## GAL – Galanin peptides in Homo sapiens

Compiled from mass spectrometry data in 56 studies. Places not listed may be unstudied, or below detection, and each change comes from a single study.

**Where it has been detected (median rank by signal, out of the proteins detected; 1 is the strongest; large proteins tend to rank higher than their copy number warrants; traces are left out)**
stem cell-derived islets  no. 480 of 4700 (1 study)
MAST109 cells  no. 1000 of 8700 (1 study)
iPSC-derived cardiomyocyte differentiation culture  no. 1100 of 4400 (1 study)
Mast97 cells  no. 1700 of 8700 (1 study)
KCNR cells  no. 1800 of 8700 (1 study)
differentiated SH-SY5Y cells  no. 800 of 1300 (1 study)
SH-SY5Y cells  no. 1900 of 7000 (9 studies, middle half 1500 to 3400)
NB1 cells  no. 2400 of 8300 (2 studies, 2100 to 2700)
SK-N-BE(2)-C cells  no. 2100 of 4700 (1 study)
SK-N-BE(2) cells  no. 2400 of 5600 (1 study)
ChiPS4 cells  no. 2400 of 3900 (1 study)
embryonic stem cells  no. 2800 of 5100 (1 study)
SK-N-BE(2) cells (Homo sapiens with Human alphaherpesvirus 3)  no. 3000 of 5600 (1 study)
induced pluripotent stem cells  no. 3800 of 7900 (6 studies, 1800 to 5200)
SW620 cells  no. 4000 of 7200 (1 study)
HEK293T cells  no. 4000 of 6500 (2 studies, 3900 to 4000)
K562 cells  no. 4100 of 6700 (2 studies, 2900 to 5300)
QBI-293 cells  no. 4400 of 7000 (1 study)
colorectal tumor  no. 5200 of 10000 (1 study)
iPSC-derived cardiomyocytes  no. 5500 of 11000 (1 study)
MCF7 cells  no. 5000 of 8900 (1 study)
iPSC-derived neurons  no. 4500 of 6600 (1 study)
HCT116 cells  no. 5100 of 8300 (3 studies, 4200 to 5600)

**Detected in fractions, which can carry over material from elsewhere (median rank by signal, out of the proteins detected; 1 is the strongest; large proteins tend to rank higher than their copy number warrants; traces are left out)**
NBL-S cells, plasma membrane  no. 35 of 4800 (1 study)
Kelly cells, culture medium  no. 31 of 690 (1 study)
NB-19 cells, culture medium  no. 39 of 750 (1 study)
neuroblastoma xenograft, plasma membrane  no. 150 of 4300 (1 study)
HEK293T cells, culture medium  no. 240 of 1600 (1 study)
colorectal cancer organoids, culture medium  no. 440 of 3700 (1 study)
MIA PaCa-2 cells, culture medium  no. 500 of 2500 (1 study)
SK-N-BE(2)-C cells, plasma membrane  no. 860 of 4900 (1 study)
HEK293T cells, extracellular vesicles  no. 660 of 2500 (1 study)

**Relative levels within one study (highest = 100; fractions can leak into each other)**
HCC1599 cells 100, HCC2157 cells 78, BT-549 cells 43, MDA-MB-453 cells 42, down to MDA-MB-231 cells 35
NCI-H1437 cells culture medium 100, NCI-H23 cells culture medium 8

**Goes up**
newly synthesized secreted proteins in culture medium of patient-derived colon organoids | microsatellite stable colorectal cancer vs healthy colon | 15-fold (n=3)
human SH-SY5Y cells differentiated into sensory-like neurons | cAmbly vs untreated | 1.9-fold (n=5)
human HEK-293 cells | ferric ammonium citrate vs vehicle | 1.7-fold (n=3)
human Huh7 hepatoma cells | 10 mM FAC vs untreated | 2-fold (n=4)
human Huh7 hepatoma cells | 10 mM FAC with copper vs untreated | 2.3-fold (n=4)
human IMR-32 neuroblastoma cells stably transduced with shRNA lentivirus | PHLDA1 silencing vs control shRNA | 5.6-fold (n=5)
human induced pluripotent stem cells 201B7 vs human dermal fibroblasts HDF1388 in culture | iPSC 201B7 vs parental dermal fibroblasts | quantified only in iPSC (n=3)
lysosomes isolated by Lyso-IP from human K562 CRISPRi cells (total lysosomal extract) | ATP6V1E1 knockdown vs non-targeting control | 3.1-fold (n=3)
conditioned medium of human LX-2 hepatic stellate cell line | TGF-β1 vs untreated | quantified only in TGF-β1 (n=4)
human MCF-7 breast cancer cells | FGF2 (24 h) vs control | quantified only in FGF2 24 h (n=3)
human MCF-7 breast cancer cells | FGF4 (24 h) vs control | quantified only in FGF4 24 h (n=3)
human PANC-1 pancreatic cancer cells | PRLX-93936 (500 nM, 10 h) vs DMSO | 1.8-fold (n=3)
laser-microdissected cells from formalin-fixed prostate tissue of a patient with signet ring cell carcinoma | signet ring carcinoma cells vs non-cancerous epithelial cells | quantified only in signet ring cells (n=3)
human SH-SY5Y neuroblastoma cells | differentiated vs undifferentiated, wild type | 38-fold (n=3)
human SH-SY5Y neuroblastoma cells | FT671 vs DMSO, undifferentiated | 5.9-fold (n=3)
human SH-SY5Y neuroblastoma cells | retinoic acid in 10% FBS for 6 days vs undifferentiated | 9.5-fold (n=3)
human SH-SY5Y neuroblastoma cells | retinoic acid then retinoic acid plus TPA in 10% FBS for 6 days vs undifferentiated | 11-fold (n=3)
human SH-SY5Y neuroblastoma cells | retinoic acid in 3% FBS for 6 days vs undifferentiated | 11-fold (n=3)
human SH-SY5Y neuroblastoma cells | retinoic acid then retinoic acid plus TPA in 3% FBS for 6 days vs undifferentiated | 15-fold (n=3)

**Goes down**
10-week cortical organoids differentiated from human induced pluripotent stem cells vs human induced pluripotent stem cells (UCLiOO017-A-1 line) | cortical organoids (IDMA medium) vs undifferentiated iPSCs | quantified only in iPSC (n=3)
human HCC827 lung adenocarcinoma cells | gefitinib-resistant HCC827/GR vs parental HCC827 | quantified only in HCC827 parental (n=3)
human HCT116 cells with auxin-inducible degron-tagged UPF1 | auxin-induced UPF1 depletion (12 h) vs DMSO | 2.1-fold (n=3)
human HCT116 cells with auxin-inducible degron-tagged UPF1 | auxin-induced UPF1 depletion (15 h) vs DMSO | 1.5-fold (n=5)
human HCT116 cells with auxin-inducible degron-tagged UPF1 | auxin-induced UPF1 depletion (18 h) vs DMSO | 1.5-fold (n=5)
human HCT116 cells with auxin-inducible degron-tagged UPF1 | auxin-induced UPF1 depletion (24 h) vs DMSO | 1.7-fold (n=4)
H9 human embryonic stem cells differentiating into induced neurons by NGN2 induction | day 1 vs day 0 of neuronal differentiation | 2.3-fold (n=2)
H9 human embryonic stem cells differentiating into induced neurons by NGN2 induction | day 2 vs day 0 of neuronal differentiation | 8.4-fold (n=2)
H9 human embryonic stem cells differentiating into induced neurons by NGN2 induction | day 4 vs day 0 of neuronal differentiation | 35-fold (n=2)
H9 human embryonic stem cells differentiating into induced neurons by NGN2 induction | day 6 vs day 0 of neuronal differentiation | 57-fold (n=2); this study has 3 more such comparisons
human NB1 neuroblastoma cells | ALKAL2 with lorlatinib vs ALKAL2 alone, 24 h | 1.6-fold (n=2)
human SH-SY5Y neuroblastoma cells | retinoic acid (7 days) vs vehicle | quantified only in vehicle 7 d (n=3)
human SH-SY5Y neuroblastoma cells | heterozygous USP7 knockout vs wild type, differentiated | 2.1-fold (n=3)
human SK-N-BE2 neuroblastoma cells | VZV infection (48 h) vs uninfected | 1.5-fold (n=12)
human SW1222 colorectal cancer cells | hypoxia vs normoxia, both at pH 7.4 | 4.4-fold (n=3)
human SW620 colorectal adenocarcinoma cells vs human SW480 colorectal adenocarcinoma cells | SW620 vs SW480 cells | 1.7-fold (n=3)

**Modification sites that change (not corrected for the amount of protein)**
S116 phosphorylation (P22466): human HCT116 cells | Salmonella infection (30 min) vs uninfected | 1.9-fold lower (n=3)
S116 phosphorylation (P22466): human pluripotent stem cells differentiating into cerebral organoids | 4 days vs 0 min of differentiation | 1.8-fold lower (n=4)
S116 phosphorylation (P22466): human pluripotent stem cells differentiating into cerebral organoids | 8 days vs 0 min of differentiation | 1.6-fold lower (n=4)